# MRPL22 (Mitochondrial ribosomal protein L22), Chlorocebus sabaeus

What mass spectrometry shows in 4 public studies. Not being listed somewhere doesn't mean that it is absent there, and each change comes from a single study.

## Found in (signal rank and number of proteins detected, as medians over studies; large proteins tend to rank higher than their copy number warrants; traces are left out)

• COS-7 cells: rank 1300 of 7900 (1 study)
• Vero E6 cells (Chlorocebus sabaeus with Severe acute respiratory syndrome coronavirus 2): rank 2200 of 4400 (3 studies, 1500 to 3900)
• Vero E6 cells: rank 3900 of 6100 (1 study)